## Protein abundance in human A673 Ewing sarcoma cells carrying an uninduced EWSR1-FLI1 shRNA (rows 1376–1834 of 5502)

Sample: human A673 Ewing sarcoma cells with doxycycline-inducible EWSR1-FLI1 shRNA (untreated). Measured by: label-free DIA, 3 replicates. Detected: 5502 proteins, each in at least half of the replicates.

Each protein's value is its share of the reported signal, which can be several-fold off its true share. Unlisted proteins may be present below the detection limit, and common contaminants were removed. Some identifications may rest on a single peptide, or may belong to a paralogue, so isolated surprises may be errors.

MFGE8 (Lactadherin): 99 ppm; PNPT1 (Polyribonucleotide nucleotidyltransferase 1, mitochondrial): 99 ppm; GAPVD1 (GTPase-activating protein and VPS9 domain-containing protein 1): 99 ppm; LSM14A (Protein LSM14 homolog A): 99 ppm; NACA2 (Nascent polypeptide-associated complex subunit alpha-2): 98 ppm; GTF3C4 (General transcription factor 3C polypeptide 4): 98 ppm; ERO1A (ERO1-like protein alpha): 98 ppm; CRK (Adapter molecule crk): 98 ppm; GOLGA4 (Golgin subfamily A member 4): 98 ppm; NAGK (N-acetyl-D-glucosamine kinase): 98 ppm; NXF1 (Nuclear RNA export factor 1): 98 ppm; MTAP (S-methyl-5'-thioadenosine phosphorylase): 98 ppm; PPP1R12A (Protein phosphatase 1 regulatory subunit 12A): 98 ppm; PICALM (Phosphatidylinositol-binding clathrin assembly protein): 98 ppm; KIF4A (Chromosome-associated kinesin KIF4A): 97 ppm.
MPHOSPH10 (U3 small nucleolar ribonucleoprotein protein MPP10): 97 ppm; PC (Pyruvate carboxylase, mitochondrial): 97 ppm; FTSJ3 (pre-rRNA 2'-O-ribose RNA methyltransferase FTSJ3): 97 ppm; OBSL1 (Obscurin-like protein 1): 97 ppm; ATAD3A (ATPase family AAA domain-containing protein 3A): 97 ppm; SNW1 (SNW domain-containing protein 1): 97 ppm; CRTAP (Cartilage-associated protein): 97 ppm; MYH14 (Myosin-14): 97 ppm; NIBAN2 (Protein Niban 2): 97 ppm; STAT6 (Signal transducer and activator of transcription 6): 97 ppm; SF3A2 (Splicing factor 3A subunit 2): 97 ppm; ACBD3 (Golgi resident protein GCP60): 97 ppm; LRP1 (Prolow-density lipoprotein receptor-related protein 1): 97 ppm; GPATCH4 (G patch domain-containing protein 4): 97 ppm; NSUN2 (RNA cytosine C(5)-methyltransferase NSUN2): 97 ppm.
PPP1CA (Serine/threonine-protein phosphatase PP1-alpha catalytic subunit): 97 ppm; RAB5C (Ras-related protein Rab-5C): 97 ppm; DHX37 (Probable ATP-dependent RNA helicase DHX37): 96 ppm; BAZ2A (Bromodomain adjacent to zinc finger domain protein 2A): 96 ppm; SARNP (SAP domain-containing ribonucleoprotein): 96 ppm; LMO7 (LIM domain only protein 7): 96 ppm; DNAJB11 (DnaJ homolog subfamily B member 11): 96 ppm; TIMM50 (Mitochondrial import inner membrane translocase subunit TIM50): 95 ppm; PSPH (Phosphoserine phosphatase): 95 ppm; MICOS13 (MICOS complex subunit MIC13): 95 ppm; SNX5 (Sorting nexin-5): 95 ppm; TSFM (Elongation factor Ts, mitochondrial): 95 ppm; APOOL (MICOS complex subunit MIC27): 95 ppm; PPP1CB (Serine/threonine-protein phosphatase PP1-beta catalytic subunit): 95 ppm; PTPN1 (Tyrosine-protein phosphatase non-receptor type 1): 95 ppm.
NUP50 (Nuclear pore complex protein Nup50): 94 ppm; DPYSL4 (Dihydropyrimidinase-related protein 4): 94 ppm; MCAM (Cell surface glycoprotein MUC18): 94 ppm; AMPD2 (AMP deaminase 2): 94 ppm; MRC2 (C-type mannose receptor 2): 94 ppm; PABPC4 (Polyadenylate-binding protein 4): 94 ppm; RFC1 (Replication factor C subunit 1): 94 ppm; VAPB (Vesicle-associated membrane protein-associated protein B/C): 94 ppm; LAMB1 (Laminin subunit beta-1): 94 ppm; USP10 (Ubiquitin carboxyl-terminal hydrolase 10): 93 ppm; FXR2 (RNA-binding protein FXR2): 93 ppm; FBXO38 (F-box only protein 38): 93 ppm; CAPZA2 (F-actin-capping protein subunit alpha-2): 93 ppm; GMPR2 (GMP reductase 2): 93 ppm; GNL1 (Guanine nucleotide-binding protein-like 1): 93 ppm.
AFG3L2 (Mitochondrial inner membrane m-AAA protease component AFG3L2): 93 ppm; SEC24D (Protein transport protein Sec24D): 93 ppm; NDUFA10 (NADH dehydrogenase [ubiquinone] 1 alpha subcomplex subunit 10, mitochondrial): 92 ppm; VIRMA (Protein virilizer homolog): 92 ppm; NSF (Vesicle-fusing ATPase): 92 ppm; PAIP1 (Polyadenylate-binding protein-interacting protein 1): 92 ppm; DAD1 (Dolichyl-diphosphooligosaccharide--protein glycosyltransferase subunit DAD1): 92 ppm; ZNF532 (Zinc finger protein 532): 92 ppm; TRMT10C (tRNA methyltransferase 10 homolog C): 92 ppm; FADS2 (Acyl-CoA 6-desaturase): 92 ppm; FECH (Ferrochelatase, mitochondrial): 92 ppm; PM20D2 (Xaa-Arg dipeptidase): 92 ppm; RPS12 (Small ribosomal subunit protein eS12): 91 ppm; IFI16 (Gamma-interferon-inducible protein 16): 91 ppm; RAD23A (UV excision repair protein RAD23 homolog A): 91 ppm.
MARK2 (Serine/threonine-protein kinase MARK2): 91 ppm; SELENOO (Protein adenylyltransferase SelO, mitochondrial): 91 ppm; TRIM25 (E3 ubiquitin/ISG15 ligase TRIM25): 91 ppm; MAD2L1 (Mitotic spindle assembly checkpoint protein MAD2A): 91 ppm; UBE3A (Ubiquitin-protein ligase E3A): 91 ppm; LYAR (Cell growth-regulating nucleolar protein): 91 ppm; PGM3 (Phosphoacetylglucosamine mutase): 90 ppm; P4HA1 (Prolyl 4-hydroxylase subunit alpha-1): 90 ppm; EDF1 (Endothelial differentiation-related factor 1): 90 ppm; C3 (Complement C3): 90 ppm; PPP2R2A (Serine/threonine-protein phosphatase 2A 55 kDa regulatory subunit B alpha isoform): 90 ppm; LSS (Lanosterol synthase): 90 ppm; EEF2K (Eukaryotic elongation factor 2 kinase): 90 ppm; MRI1 (Methylthioribose-1-phosphate isomerase): 90 ppm; OPA1 (Dynamin-like GTPase OPA1, mitochondrial): 90 ppm.
PSME3 (Proteasome activator complex subunit 3): 90 ppm; EMC3 (ER membrane protein complex subunit 3): 89 ppm; TMOD3 (Tropomodulin-3): 89 ppm; PDXK (Pyridoxal kinase): 89 ppm; EHMT2 (Histone-lysine N-methyltransferase EHMT2): 89 ppm; DNAAF5 (Dynein axonemal assembly factor 5): 89 ppm; BIRC6 (Dual E2 ubiquitin-conjugating enzyme/E3 ubiquitin-protein ligase BIRC6): 89 ppm; P3H1 (Prolyl 3-hydroxylase 1): 89 ppm; SEC61B (Protein transport protein Sec61 subunit beta): 89 ppm; RABL6 (Rab-like protein 6): 89 ppm; NIPSNAP2 (Protein NipSnap homolog 2): 89 ppm; TIPRL (TIP41-like protein): 89 ppm; ZFR (Zinc finger RNA-binding protein): 89 ppm; SCD (Stearoyl-CoA desaturase): 88 ppm; THOC2 (THO complex subunit 2): 88 ppm.
HDGFL2 (Hepatoma-derived growth factor-related protein 2): 88 ppm; UFM1 (Ubiquitin-fold modifier 1): 88 ppm; RRP1B (Ribosomal RNA processing protein 1 homolog B): 88 ppm; SETX (Probable helicase senataxin): 88 ppm; SNX9 (Sorting nexin-9): 88 ppm; SYMPK (Symplekin): 88 ppm; EIF3K (Eukaryotic translation initiation factor 3 subunit K): 88 ppm; EMD (Emerin): 88 ppm; POFUT1 (GDP-fucose protein O-fucosyltransferase 1): 87 ppm; ATAD2 (ATPase family AAA domain-containing protein 2): 87 ppm; NELFB (Negative elongation factor B): 87 ppm; ENAH (Protein enabled homolog): 87 ppm; SEC23B (Protein transport protein Sec23B): 87 ppm; PIN1 (Peptidyl-prolyl cis-trans isomerase NIMA-interacting 1): 87 ppm; VBP1 (Prefoldin subunit 3): 87 ppm.
GINS1 (DNA replication complex GINS protein PSF1): 87 ppm; ARHGEF12 (Rho guanine nucleotide exchange factor 12): 87 ppm; SMARCA4 (SWI/SNF-related matrix-associated actin-dependent regulator of chromatin subfamily A member 4): 87 ppm; CNN2 (Calponin-2): 87 ppm; DHX29 (ATP-dependent RNA helicase DHX29): 87 ppm; ZPR1 (Zinc finger protein ZPR1): 87 ppm; DARS2 (Aspartate--tRNA ligase, mitochondrial): 86 ppm; POLR1G (DNA-directed RNA polymerase I subunit RPA34): 86 ppm; AP3D1 (AP-3 complex subunit delta-1): 86 ppm; SPN (Leukosialin): 86 ppm; ME2 (NAD-dependent malic enzyme, mitochondrial): 85 ppm; FAM120A (Constitutive coactivator of PPAR-gamma-like protein 1): 85 ppm; SDCBP (Syntenin-1): 85 ppm; ATP13A1 (Endoplasmic reticulum transmembrane helix translocase): 85 ppm; ABCD3 (ATP-binding cassette sub-family D member 3): 85 ppm.
PRRC2A (Protein PRRC2A): 85 ppm; EIF2B4 (Translation initiation factor eIF2B subunit delta): 85 ppm; JUP (Junction plakoglobin): 85 ppm; GEMIN5 (Gem-associated protein 5): 85 ppm; CPVL (Probable serine carboxypeptidase CPVL): 85 ppm; LUC7L3 (Luc7-like protein 3): 85 ppm; CDC73 (Parafibromin): 85 ppm; RPA2 (Replication protein A 32 kDa subunit): 84 ppm; EIF2B5 (Translation initiation factor eIF2B subunit epsilon): 84 ppm; MTIF2 (Translation initiation factor IF-2, mitochondrial): 84 ppm; FCGRT (IgG receptor FcRn large subunit p51): 84 ppm; RFC2 (Replication factor C subunit 2): 84 ppm; TBL1XR1 (F-box-like/WD repeat-containing protein TBL1XR1): 84 ppm; CCT6B (T-complex protein 1 subunit zeta-2): 84 ppm; SGTA (Small glutamine-rich tetratricopeptide repeat-containing protein alpha): 84 ppm.
ANKRA2 (Ankyrin repeat family A protein 2): 84 ppm; BLVRB (Flavin reductase (NADPH)): 84 ppm; STRN (Striatin): 84 ppm; GPSM1 (G-protein-signaling modulator 1): 83 ppm; DOCK8 (Dedicator of cytokinesis protein 8): 83 ppm; FBLL1 (RNA 2'-O-methyltransferase FBLL1): 83 ppm; LAMB2 (Laminin subunit beta-2): 83 ppm; SLC25A11 (Mitochondrial 2-oxoglutarate/malate carrier protein): 83 ppm; SRSF5 (Serine/arginine-rich splicing factor 5): 83 ppm; RPS27A (Ubiquitin-ribosomal protein eS31 fusion protein): 83 ppm; AMER2 (APC membrane recruitment protein 2): 83 ppm; UGP2 (UTP--glucose-1-phosphate uridylyltransferase): 83 ppm; SSBP1 (Single-stranded DNA-binding protein, mitochondrial): 83 ppm; CLPP (ATP-dependent Clp protease proteolytic subunit, mitochondrial): 83 ppm; MRPL11 (Large ribosomal subunit protein uL11m): 83 ppm.
PPP2R5D (Serine/threonine-protein phosphatase 2A 56 kDa regulatory subunit delta isoform): 82 ppm; EHD4 (EH domain-containing protein 4): 82 ppm; DENR (Density-regulated protein): 82 ppm; LRPAP1 (Alpha-2-macroglobulin receptor-associated protein): 82 ppm; TUBB2B (Tubulin beta-2B chain): 82 ppm; TM9SF2 (Transmembrane 9 superfamily member 2): 82 ppm; ZZEF1 (Zinc finger ZZ-type and EF-hand domain-containing protein 1): 82 ppm; BARD1 (BRCA1-associated RING domain protein 1): 82 ppm; ST13 (Hsc70-interacting protein): 82 ppm; MAP7D1 (MAP7 domain-containing protein 1): 82 ppm; NDUFB11 (NADH dehydrogenase [ubiquinone] 1 beta subcomplex subunit 11, mitochondrial): 82 ppm; DDX23 (Probable ATP-dependent RNA helicase DDX23): 82 ppm; PARP9 (Protein mono-ADP-ribosyltransferase PARP9): 82 ppm; ILVBL (2-hydroxyacyl-CoA lyase 2): 82 ppm; ABCB6 (ATP-binding cassette sub-family B member 6): 82 ppm.
PLPBP (Pyridoxal phosphate homeostasis protein): 82 ppm; NQO2 (Ribosyldihydronicotinamide dehydrogenase [quinone]): 81 ppm; PTK7 (Inactive tyrosine-protein kinase 7): 81 ppm; RFC4 (Replication factor C subunit 4): 81 ppm; SEH1L (Nucleoporin SEH1): 81 ppm; KPNA6 (Importin subunit alpha-7): 81 ppm; TSG101 (Tumor susceptibility gene 101 protein): 81 ppm; LRRFIP1 (Leucine-rich repeat flightless-interacting protein 1): 81 ppm; KIF20A (Kinesin-like protein KIF20A): 81 ppm; GIT1 (ARF GTPase-activating protein GIT1): 81 ppm; EIF2B3 (Translation initiation factor eIF2B subunit gamma): 81 ppm; TK1 (Thymidine kinase, cytosolic): 81 ppm; ARF6 (ADP-ribosylation factor 6): 81 ppm; GNA13 (Guanine nucleotide-binding protein subunit alpha-13): 80 ppm; DIS3 (Exosome complex exonuclease RRP44): 80 ppm.
MORC2 (ATPase MORC2): 80 ppm; SAMM50 (Sorting and assembly machinery component 50 homolog): 80 ppm; IK (Protein Red): 80 ppm; SMARCB1 (SWI/SNF-related matrix-associated actin-dependent regulator of chromatin subfamily B member 1): 80 ppm; PPM1F (Protein phosphatase 1F): 80 ppm; SEC61A1 (Protein transport protein Sec61 subunit alpha isoform 1): 80 ppm; NT5C2 (Cytosolic purine 5'-nucleotidase): 80 ppm; TJP2 (Tight junction protein 2): 80 ppm; PALM2AKAP2 (PALM2-AKAP2 fusion protein): 80 ppm; DNAJC13 (DnaJ homolog subfamily C member 13): 80 ppm; BAX (Apoptosis regulator BAX): 80 ppm; KPNA3 (Importin subunit alpha-4): 80 ppm; VPS13C (Intermembrane lipid transfer protein VPS13C): 79 ppm; IMPA1 (Inositol monophosphatase 1): 79 ppm; DPP9 (Dipeptidyl peptidase 9): 79 ppm.
NOSIP (Nitric oxide synthase-interacting protein): 79 ppm; CYP20A1 (Cytochrome P450 20A1): 79 ppm; ACP1 (Low molecular weight phosphotyrosine protein phosphatase): 79 ppm; EMSY (BRCA2-interacting transcriptional repressor EMSY): 79 ppm; OCIAD1 (OCIA domain-containing protein 1): 79 ppm; HOOK3 (Protein Hook homolog 3): 79 ppm; GRSF1 (G-rich sequence factor 1): 79 ppm; MTHFD2 (Bifunctional methylenetetrahydrofolate dehydrogenase/cyclohydrolase, mitochondrial): 79 ppm; INTS2 (Integrator complex subunit 2): 79 ppm; ROCK2 (Rho-associated protein kinase 2): 79 ppm; METAP1 (Methionine aminopeptidase 1): 79 ppm; SARS2 (Serine--tRNA ligase, mitochondrial): 78 ppm; FKBP2 (Peptidyl-prolyl cis-trans isomerase FKBP2): 78 ppm; WASHC5 (WASH complex subunit 5): 78 ppm; EEF1E1 (Eukaryotic translation elongation factor 1 epsilon-1): 78 ppm.
DDX27 (Probable ATP-dependent RNA helicase DDX27): 78 ppm; GNS (N-acetylglucosamine-6-sulfatase): 78 ppm; CTBP1 (C-terminal-binding protein 1): 78 ppm; TJAP1 (Tight junction-associated protein 1): 78 ppm; DBNL (Drebrin-like protein): 78 ppm; ABCF2 (ATP-binding cassette sub-family F member 2): 78 ppm; LSM14B (Protein LSM14 homolog B): 78 ppm; ZW10 (Centromere/kinetochore protein zw10 homolog): 78 ppm; HSDL2 (Hydroxysteroid dehydrogenase-like protein 2): 77 ppm; IDI1 (Isopentenyl-diphosphate Delta-isomerase 1): 77 ppm; ABHD10 (Palmitoyl-protein thioesterase ABHD10, mitochondrial): 77 ppm; GTF3C3 (General transcription factor 3C polypeptide 3): 77 ppm; PIK3C3 (Phosphatidylinositol 3-kinase catalytic subunit type 3): 77 ppm; ATP6V0A2 (V-type proton ATPase 116 kDa subunit a 2): 77 ppm; NUP43 (Nucleoporin Nup43): 77 ppm.
RECQL5 (ATP-dependent DNA helicase Q5): 77 ppm; HMGN1 (Non-histone chromosomal protein HMG-14): 77 ppm; KIF1B (Kinesin-like protein KIF1B): 77 ppm; HPS3 (BLOC-2 complex member HPS3): 77 ppm; PPT1 (Palmitoyl-protein thioesterase 1): 77 ppm; LGALS3BP (Galectin-3-binding protein): 77 ppm; NMT1 (Glycylpeptide N-tetradecanoyltransferase 1): 77 ppm; CRNKL1 (Crooked neck-like protein 1): 76 ppm; ANK2 (Ankyrin-2): 76 ppm; CBFB (Core-binding factor subunit beta): 76 ppm; POLDIP3 (Polymerase delta-interacting protein 3): 76 ppm; STT3B (Dolichyl-diphosphooligosaccharide--protein glycosyltransferase subunit STT3B): 76 ppm; PGP (Glycerol-3-phosphate phosphatase): 76 ppm; PDLIM7 (PDZ and LIM domain protein 7): 76 ppm; ATP2B4 (Plasma membrane calcium-transporting ATPase 4): 76 ppm.
ACAD9 (Complex I assembly factor ACAD9, mitochondrial): 76 ppm; TRMT112 (Multifunctional methyltransferase subunit TRM112-like protein): 76 ppm; GTF2F1 (General transcription factor IIF subunit 1): 75 ppm; ANTXR1 (Anthrax toxin receptor 1): 75 ppm; CUL1 (Cullin-1): 75 ppm; VPS26B (Vacuolar protein sorting-associated protein 26B): 75 ppm; CHMP4B (Charged multivesicular body protein 4b): 75 ppm; ILK (Scaffold protein ILK): 75 ppm; HARS2 (Histidine--tRNA ligase, mitochondrial): 75 ppm; PAF1 (RNA polymerase II-associated factor 1 homolog): 75 ppm; DDX24 (ATP-dependent RNA helicase DDX24): 75 ppm; UTP20 (Small subunit processome component 20 homolog): 75 ppm; RRP1 (Ribosomal RNA processing protein 1 homolog A): 75 ppm; ATXN2 (Ataxin-2): 75 ppm; SEPTIN6 (Septin-6): 75 ppm.
CIAPIN1 (Anamorsin): 75 ppm; FTO (Alpha-ketoglutarate-dependent dioxygenase FTO): 75 ppm; DCTN3 (Dynactin subunit 3): 75 ppm; IGF2BP2 (Insulin-like growth factor 2 mRNA-binding protein 2): 75 ppm; CMPK1 (UMP-CMP kinase): 74 ppm; SERPINB6 (Serpin B6): 74 ppm; USP47 (Ubiquitin carboxyl-terminal hydrolase 47): 74 ppm; PLIN3 (Perilipin-3): 74 ppm; CFL2 (Cofilin-2): 74 ppm; DTYMK (Thymidylate kinase): 74 ppm; HMOX2 (Heme oxygenase 2): 74 ppm; MPST (3-mercaptopyruvate sulfurtransferase): 74 ppm; EXOSC6 (Exosome complex component MTR3): 74 ppm; LGALS1 (Galectin-1): 74 ppm; VTA1 (Vacuolar protein sorting-associated protein VTA1 homolog): 74 ppm.
PGRMC2 (Membrane-associated progesterone receptor component 2): 74 ppm; PSMB6 (Proteasome subunit beta type-6): 74 ppm; CSTF1 (Cleavage stimulation factor subunit 1): 73 ppm; APEH (Acylamino-acid-releasing enzyme): 73 ppm; MYO9B (Unconventional myosin-IXb): 73 ppm; ABHD6 (Monoacylglycerol lipase ABHD6): 73 ppm; CDK5RAP3 (CDK5 regulatory subunit-associated protein 3): 73 ppm; AASDHPPT (L-aminoadipate-semialdehyde dehydrogenase-phosphopantetheinyl transferase): 73 ppm; RAP1GDS1 (Rap1 GTPase-GDP dissociation stimulator 1): 73 ppm; NDUFA4 (Cytochrome c oxidase subunit NDUFA4): 73 ppm; FAM91A1 (Protein FAM91A1): 73 ppm; SSR3 (Translocon-associated protein subunit gamma): 73 ppm; ARFIP1 (Arfaptin-1): 73 ppm; CUL2 (Cullin-2): 73 ppm; DPYSL3 (Dihydropyrimidinase-related protein 3): 73 ppm.
FAM98A (Protein FAM98A): 73 ppm; DCTPP1 (dCTP pyrophosphatase 1): 72 ppm; TNPO3 (Transportin-3): 72 ppm; PDAP1 (28 kDa heat- and acid-stable phosphoprotein): 72 ppm; EFHD1 (EF-hand domain-containing protein D1): 72 ppm; S100A6 (Protein S100-A6): 72 ppm; COBLL1 (Cordon-bleu protein-like 1): 72 ppm; ATP6V1E1 (V-type proton ATPase subunit E 1): 72 ppm; ARMCX3 (Armadillo repeat-containing X-linked protein 3): 72 ppm; TMX2 (Thioredoxin-related transmembrane protein 2): 72 ppm; TUBGCP3 (Gamma-tubulin complex component 3): 72 ppm; BCCIP (BRCA2 and CDKN1A-interacting protein): 71 ppm; GID4 (Glucose-induced degradation protein 4 homolog): 71 ppm; DMD (Dystrophin): 71 ppm; HGS (Hepatocyte growth factor-regulated tyrosine kinase substrate): 71 ppm.
HNRNPLL (Heterogeneous nuclear ribonucleoprotein L-like): 71 ppm; NT5DC1 (5'-nucleotidase domain-containing protein 1): 71 ppm; ELP2 (Elongator complex protein 2): 71 ppm; RAD50 (DNA repair protein RAD50): 71 ppm; DERL1 (Derlin-1): 71 ppm; KIF11 (Kinesin-like protein KIF11): 71 ppm; DSP (Desmoplakin): 71 ppm; FLOT2 (Flotillin-2): 71 ppm; DIP2B (Disco-interacting protein 2 homolog B): 71 ppm; SUCLA2 (Succinate--CoA ligase [ADP-forming] subunit beta, mitochondrial): 70 ppm; PTCD3 (Small ribosomal subunit protein mS39): 70 ppm; NAA25 (N-alpha-acetyltransferase 25, NatB auxiliary subunit): 70 ppm; ATP5MF (ATP synthase F(0) complex subunit f, mitochondrial): 70 ppm; AK5 (Adenylate kinase isoenzyme 5): 70 ppm; SPCS2 (Signal peptidase complex subunit 2): 70 ppm.
DOCK7 (Dedicator of cytokinesis protein 7): 70 ppm; DCPS (m7GpppX diphosphatase): 70 ppm; MGAT2 (Alpha-1,6-mannosyl-glycoprotein 2-beta-N-acetylglucosaminyltransferase): 70 ppm; S100A10 (Protein S100-A10): 70 ppm; PDHX (Pyruvate dehydrogenase protein X component, mitochondrial): 70 ppm; MRPS9 (Small ribosomal subunit protein uS9m): 70 ppm; HEATR1 (HEAT repeat-containing protein 1): 70 ppm; SUCLG1 (Succinate--CoA ligase [ADP/GDP-forming] subunit alpha, mitochondrial): 70 ppm; ITPA (Inosine triphosphate pyrophosphatase): 70 ppm; UBA6 (Ubiquitin-like modifier-activating enzyme 6): 70 ppm; TMEM33 (Transmembrane protein 33): 70 ppm; PRPF4 (U4/U6 small nuclear ribonucleoprotein Prp4): 70 ppm; UBE2Z (Ubiquitin-conjugating enzyme E2 Z): 70 ppm; ERAP1 (Endoplasmic reticulum aminopeptidase 1): 70 ppm; UBXN4 (UBX domain-containing protein 4): 69 ppm.
RANBP3 (Ran-binding protein 3): 69 ppm; CUTA (Protein CutA): 69 ppm; HTATSF1 (17S U2 SnRNP complex component HTATSF1): 69 ppm; DPP8 (Dipeptidyl peptidase 8): 69 ppm; MAN2B1 (Lysosomal alpha-mannosidase): 69 ppm; SRSF11 (Serine/arginine-rich splicing factor 11): 69 ppm; CELF1 (CUGBP Elav-like family member 1): 69 ppm; MRE11 (Double-strand break repair protein MRE11): 69 ppm; GNL3 (Guanine nucleotide-binding protein-like 3): 69 ppm; TSPO (Translocator protein): 69 ppm; PITPNA (Phosphatidylinositol transfer protein alpha isoform): 69 ppm; UBE4A (Ubiquitin conjugation factor E4 A): 68 ppm; NDUFB4 (NADH dehydrogenase [ubiquinone] 1 beta subcomplex subunit 4): 68 ppm; CTR9 (RNA polymerase-associated protein CTR9 homolog): 68 ppm; CASP7 (Caspase-7): 68 ppm.
PSME4 (Proteasome activator complex subunit 4): 68 ppm; ADRM1 (Proteasomal ubiquitin receptor ADRM1): 68 ppm; STX7 (Syntaxin-7): 68 ppm; PPP1CC (Serine/threonine-protein phosphatase PP1-gamma catalytic subunit): 68 ppm; CHLSN (Protein cholesin): 68 ppm; FDXR (NADPH:adrenodoxin oxidoreductase, mitochondrial): 68 ppm; COPS5 (COP9 signalosome complex subunit 5): 68 ppm; MRPS2 (Small ribosomal subunit protein uS2m): 68 ppm; FLOT1 (Flotillin-1): 68 ppm; HTT (Huntingtin): 68 ppm; NDUFA13 (NADH dehydrogenase [ubiquinone] 1 alpha subcomplex subunit 13): 68 ppm; PLOD3 (Multifunctional procollagen lysine hydroxylase and glycosyltransferase LH3): 68 ppm; PARN (Poly(A)-specific ribonuclease PARN): 68 ppm; DIABLO (Diablo IAP-binding mitochondrial protein): 68 ppm; TIA1 (Cytotoxic granule associated RNA binding protein TIA1): 67 ppm.
NUB1 (NEDD8 ultimate buster 1): 67 ppm; AKR7A2 (Aflatoxin B1 aldehyde reductase member 2): 67 ppm; ITPR2 (Inositol 1,4,5-trisphosphate-gated calcium channel ITPR2): 67 ppm; GTF2H1 (General transcription factor IIH subunit 1): 67 ppm; LUC7L (Putative RNA-binding protein Luc7-like 1): 67 ppm; MPDU1 (Mannose-P-dolichol utilization defect 1 protein): 67 ppm; CSK (Tyrosine-protein kinase CSK): 67 ppm; ERLIN2 (Erlin-2): 67 ppm; FKBP9 (Peptidyl-prolyl cis-trans isomerase FKBP9): 67 ppm; PPCS (Phosphopantothenate--cysteine ligase): 67 ppm; PTPN23 (Tyrosine-protein phosphatase non-receptor type 23): 66 ppm; KIFC1 (Kinesin-like protein KIFC1): 66 ppm; PAPOLA (Poly(A) polymerase alpha): 66 ppm; DCTN4 (Dynactin subunit 4): 66 ppm; LSM7 (U6 snRNA-associated Sm-like protein LSm7): 66 ppm.
AFDN (Afadin): 66 ppm; MBOAT7 (Membrane-bound acylglycerophosphatidylinositol O-acyltransferase MBOAT7): 66 ppm; RAB3GAP2 (Rab3 GTPase-activating protein non-catalytic subunit): 66 ppm; HCCS (Holocytochrome c-type synthase): 66 ppm; THUMPD1 (THUMP domain-containing protein 1): 66 ppm; UBFD1 (Ubiquitin domain-containing protein UBFD1): 66 ppm; PTK2 (Focal adhesion kinase 1): 66 ppm; PPWD1 (Peptidylprolyl isomerase domain and WD repeat-containing protein 1): 66 ppm; SRSF4 (Serine/arginine-rich splicing factor 4): 66 ppm; PPP4R1 (Serine/threonine-protein phosphatase 4 regulatory subunit 1): 65 ppm; FBXO22 (F-box only protein 22): 65 ppm; PPP6C (Serine/threonine-protein phosphatase 6 catalytic subunit): 65 ppm; SCAMP2 (Secretory carrier-associated membrane protein 2): 65 ppm; EXOSC9 (Exosome complex component RRP45): 65 ppm; WTAP (Pre-mRNA-splicing regulator WTAP): 65 ppm.
CBX1 (Chromobox protein homolog 1): 65 ppm; VAV2 (Guanine nucleotide exchange factor VAV2): 65 ppm; CLASP1 (CLIP-associating protein 1): 65 ppm; PRKAR2A (cAMP-dependent protein kinase type II-alpha regulatory subunit): 65 ppm; ELAC2 (Zinc phosphodiesterase ELAC protein 2): 65 ppm; EHHADH (Peroxisomal bifunctional enzyme): 65 ppm; TCEA1 (Transcription elongation factor A protein 1): 65 ppm; BPNT1 (3'(2'),5'-bisphosphate nucleotidase 1): 65 ppm; RTN1 (Reticulon-1): 65 ppm; ATP5MK (ATP synthase F(0) complex subunit k, mitochondrial): 65 ppm; ZNF207 (BUB3-interacting and GLEBS motif-containing protein ZNF207): 65 ppm; PUM3 (Pumilio homolog 3): 65 ppm; ADNP (Activity-dependent neuroprotector homeobox protein): 65 ppm; PWP1 (Periodic tryptophan protein 1 homolog): 65 ppm; SMARCC2 (SWI/SNF complex subunit SMARCC2): 65 ppm.
PREB (Guanine nucleotide-exchange factor SEC12): 64 ppm; SKIC2 (Superkiller complex protein 2): 64 ppm; PRKRA (Interferon-inducible double-stranded RNA-dependent protein kinase activator A): 64 ppm; TAOK1 (Serine/threonine-protein kinase TAO1): 64 ppm; AAK1 (AP2-associated protein kinase 1): 64 ppm; NOC2L (Nucleolar complex protein 2 homolog): 64 ppm; EPS15L1 (Epidermal growth factor receptor substrate 15-like 1): 64 ppm; SUN1 (SUN domain-containing protein 1): 64 ppm; NUP85 (Nuclear pore complex protein Nup85): 64 ppm; NT5E (5'-nucleotidase): 63 ppm; ANK3 (Ankyrin-3): 63 ppm; TECR (Very-long-chain enoyl-CoA reductase): 63 ppm; AASS (Alpha-aminoadipic semialdehyde synthase, mitochondrial): 63 ppm; PGM2L1 (Glucose 1,6-bisphosphate synthase): 63 ppm; CTNNBL1 (Beta-catenin-like protein 1): 63 ppm.
MAP2K1 (Dual specificity mitogen-activated protein kinase kinase 1): 63 ppm; PMPCB (Mitochondrial-processing peptidase subunit beta): 63 ppm; OR1M1 (Olfactory receptor 1M1): 63 ppm; SDHB (Succinate dehydrogenase [ubiquinone] iron-sulfur subunit, mitochondrial): 63 ppm; MAP4K4 (Mitogen-activated protein kinase kinase kinase kinase 4): 63 ppm; OSGEP (tRNA N6-adenosine threonylcarbamoyltransferase): 63 ppm; PCYT1A (Choline-phosphate cytidylyltransferase A): 63 ppm; ANKHD1 (Ankyrin repeat and KH domain-containing protein 1): 63 ppm; NUDT4 (Diphosphoinositol polyphosphate phosphohydrolase 2): 63 ppm; CDV3 (Protein CDV3 homolog): 63 ppm; SF3B6 (Splicing factor 3B subunit 6): 63 ppm; RPF2 (Ribosome production factor 2 homolog): 63 ppm; NEMF (Ribosome quality control complex subunit NEMF): 63 ppm; RPS26 (Small ribosomal subunit protein eS26): 63 ppm; GOLIM4 (Golgi integral membrane protein 4): 62 ppm.
ZC3HAV1 (Zinc finger CCCH-type antiviral protein 1): 62 ppm; ARID1A (AT-rich interactive domain-containing protein 1A): 62 ppm; BYSL (Bystin): 62 ppm; SNX18 (Sorting nexin-18): 62 ppm; MAP2K2 (Dual specificity mitogen-activated protein kinase kinase 2): 62 ppm; TLR2 (Toll-like receptor 2): 62 ppm; MTOR (Serine/threonine-protein kinase mTOR): 62 ppm; BAG2 (BAG family molecular chaperone regulator 2): 62 ppm; SPECC1L (Cytospin-A): 62 ppm.